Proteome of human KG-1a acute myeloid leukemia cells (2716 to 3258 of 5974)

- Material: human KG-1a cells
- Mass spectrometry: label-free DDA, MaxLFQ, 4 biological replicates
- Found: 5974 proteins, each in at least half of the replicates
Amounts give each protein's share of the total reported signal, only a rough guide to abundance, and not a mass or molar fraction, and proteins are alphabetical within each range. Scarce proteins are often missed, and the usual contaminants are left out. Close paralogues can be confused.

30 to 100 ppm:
- AAGAB
- ABI1
- ABRAXAS2
- ACAP2
- ACOT13
- ACSF2
- ACSF3
- ACSL5
- ADD3
- AGAP2
- ANAPC1
- ANAPC7
- ANKRD17
- ANKRD28
- ANXA2/ANXA2P2
- APBB1IP
- APOBR
- ARID1B
- ARIH1
- ATF1
- ATP6V0A2
- ATRX
- ATXN2
- BACC1
- BAG1
- BCL2L13
- BRK1
- BRPF1
- C11orf98
- CAPN7
- CARMIL2
- CAVIN2
- CCDC9
- CCS
- CD81
- CDC123
- CDC27
- CDC42BPA
- CENPC
- CHAF1B
- CHCHD2/CHCHD2P9
- CHD1
- CHD8
- CHLSN
- CHMP2B
- CHMP6
- CIAO3
- CIP2A
- CKAP2
- CKS2
- CMBL
- CMTR1
- CNOT2
- COIL
- COMMD9
- COPS6
- COPS8
- COX7B
- CPPED1
- CREBBP
- CSNK1A1/CSNK1A1L
- CTSA
- CUTC
- CUX1
- CXXC1
- DBR1
- DCUN1D1
- DDHD1
- DDHD2
- DDX28
- DDX3Y
- DDX41
- DERA
- DHODH
- DLG1
- DNAJB6
- DNAJC10
- DNAJC19
- DNPH1
- DOCK11
- DPAGT1
- DPM1
- DTD1
- DYNC1LI2
- DYRK1A
- EED
- EHBP1L1
- EIF2D
- EIF4G3
- ELP3
- EMC8
- ERI1
- EXOC1
- EXOSC2
- EXOSC5
- F11R
- F5H0B0
- FAM114A2
- FAM3C
- FAM76B
- FANCD2
- FASTKD2
- FNTB
- FRG1
- GAA
- GABARAPL2
- GABPB1
- GALNT7
- GDI1
- GLB1
- GMPPA
- GNAI3
- GOLGB1
- GPATCH4
- GPD2
- GTF2B
- GTF2E2
- GTF3C2
- HAUS7
- HCCS
- HEATR3
- HEATR5B
- HEBP1
- HLTF
- HMG20A
- HMGCL
- HS2ST1
- HSBP1
- HSPB1
- IGBP1
- IGF2BP3
- IKBIP
- IMP4
- INPP5B
- INTS5
- IREB2
- IRF3
- ITGB3
- IWS1
- JAK1
- KIAA1143
- KIFBP
- KMT2C
- KNTC1
- KRAS
- LEMD2
- LIMD1
- LIN7C
- LPCAT3
- LRCH3
- LSG1
- LTV1
- MAK16
- MARCKSL1
- MAVS
- MAZ
- MBD2
- MED1
- MGMT
- MGST2
- MICOS13
- MRPL14
- MRPL16
- MRPL17
- MRPL3
- MRPL4
- MRPL45
- MRPL48
- MRPL53
- MRPL9
- MRPS18B
- MRPS26
- MRPS30
- MRPS6
- MSTO1
- MT-CO1
- MT-CO3
- MYG1
- NCDN
- NCOA2
- NDRG1
- NDUFB4
- NDUFB6
- NDUFB7
- NDUFS4
- NDUFS5
- NDUFS8
- NECAP2
- NEDD4
- NELFE
- NFRKB
- NGDN
- NHLRC2
- NIBAN1
- NLE1
- NOL8
- NOL9
- NOP53
- NRBP1
- NSA2
- NSMAF
- NSUN5
- NUBP1
- NUDCD3
- NUDT19
- NUDT2
- OARD1
- OGFOD1
- OPA3
- OPTN
- OS9
- OSTC
- OTULIN
- PACS1
- PARN
- PARP10
- PCCA
- PDLIM5
- PDPR
- PECAM1
- PEF1
- PFDN4
- PGM2L1
- PGM3
- PHF20L1
- PHRF1
- PIGT
- PIK3R4
- PIR
- PITHD1
- PITPNA
- PLOD2
- PLS1
- POLR2I
- PPCS
- PPHLN1
- PPIL2
- PPM1B
- PPP1CC
- PPP1R18
- PQBP1
- PRCC
- PREB
- PRKCB
- PRMT3
- PTP4A2
- PTRH2
- QRICH1
- QTRT2
- RAB11FIP1
- RAB5A
- RBBP5
- RBM22
- RBM42
- RBM5
- RBX1
- RHOT2
- RIPK1
- RLIG1
- RMDN1
- RPL26L1
- RPP30
- RPRD1A
- RRP8
- RTF2
- RUNX3
- SDCBP
- SDE2
- SEC62
- SEMA4D
- SLBP
- SLC1A4
- SLC25A11
- SMAD4
- SMC5
- SMC6
- SMYD5
- SNAPIN
- SNCA
- SNF8
- SNX27
- SPOUT1
- SREK1
- SUGP1
- SZRD1
- TBC1D10C
- TERF2
- THOC6
- THOC7
- TIAM1
- TIMM8A
- TJP2
- TMCO1
- TMED1
- TMED7/TICAM2
- TMEM123
- TOE1
- TPMT
- TRAM1
- TRAPPC8
- TRIP4
- TRMT1L
- TRMT5
- TSG101
- TTC9C
- TXLNG
- UBE2E1
- UBE2J1
- UBE2S
- UBE2Z
- UBE4B
- UBL4A
- UQCR10
- URB2
- USP11
- USP19
- USP4
- USP48
- USP8
- UTP23
- VAC14
- VARS2
- VAT1
- VIPAS39
- VPS13A
- VPS16
- VPS18
- VPS28
- VPS33B
- VPS51
- WAC
- WASF2
- WASHC4
- YARS2
- YTHDF1
- ZC3H13
- ZC3HC1
- ZFP36L2
- ZMYM2
- ZMYM4
- ZMYND8

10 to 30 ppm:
- AAMDC
- ABHD12
- ABR
- AKR1C1
- AKR1C3
- AKT1
- ALG1
- ALKBH2
- ANKLE2
- ANXA4
- APOBEC3C
- ARF5
- ARL6IP4
- ARMC1
- ARMT1
- ATG4B
- ATP2A3
- ATP6V1D
- ATP6V1F
- BDH1
- BLTP3A
- BMP2K
- BRF1
- BUD13
- C1orf50
- CALCOCO2
- CAMK2G
- CARD8
- CCNK
- CD151
- CD53
- CD7
- CDC23
- CDKN2C
- CHCHD4
- CHCHD6
- CHMP7
- CLTCL1
- CNOT10
- COQ8A
- COQ9
- DCP1A
- DDX31
- DGLUCY
- DNAJC17
- DOK1
- DUSP23
- EHMT2
- EIF4EBP1
- EIPR1
- ELP2
- EMSY
- ENO2
- EPN1
- ERAP2
- EXOC8
- FADS1
- FAM107B
- FHIP2A
- GINS4
- GIPC1
- GLI2
- GMPPB
- GTPBP10
- GTSF1
- HAGH
- HAUS6
- HERC4
- HEXIM1
- HMGN4
- HOPX
- HPDL
- HSF1
- HTRA2
- IAH1
- IFITM2
- IMP3
- INTS14
- IRAG2
- IRF2BPL
- JUP
- KAT8
- KDM2A
- KIF13B
- KIF23
- KIN
- KNOP1
- LAMTOR3
- LDB1
- MAGED2
- MAPRE2
- MCFD2
- MECP2
- MED16
- MEPCE
- METTL26
- MFF
- MFN2
- MLC1
- MLH1
- MMUT
- MORC2
- MPG
- MPHOSPH8
- MRPL10
- MRPL43
- MRPL47
- MRPL58
- MRPS15
- MRPS17
- MRPS28
- MRRF
- MTCL2
- MTIF3
- MVD
- MYLK
- NCK1
- NDUFAF1
- NIT1
- NSMCE2
- NT5C3A
- NUF2
- NVL
- ORC3
- ORMDL1
- OSBPL3
- PCCB
- PCLAF
- PDCD2L
- PDXK
- PEA15
- PELO
- PIH1D1
- PLD3
- PLK1
- PNO1
- POLE4
- POLR3A
- PPIL3
- PPP2R5C
- PRPF39
- PSMG2
- PUM2
- PXK
- QTRT1
- RABEP2
- RACGAP1
- RBMS1
- RCC1L
- RCL1
- REEP5
- RFT1
- RNMT
- RPP40
- RTCA
- SCLY
- SCYL2
- SEPTIN8
- SETD2
- SLC25A19
- SLC44A1
- SMAP1
- SMARCD1
- SNX17
- SPG21
- SPIN1
- SPR
- SRBD1
- SRGAP2
- STAG2
- STAMBP
- STAT5B
- STRN4
- SYAP1
- SYNE1
- TATDN1
- TBC1D2B
- TCF3
- TEX30
- TGOLN2
- THUMPD3
- TIMM29
- TIMMDC1
- TMA16
- TMED3
- TMEM205
- TOX4
- TRAF2
- TRAFD1
- TRIM21
- TRMT2A
- TRMT61A
- TSTD1
- TUBA4A
- TUBB2B
- UBE3C
- UBR1
- VPS33A
- VPS36
- WDR70
- XPO6
- ZNF451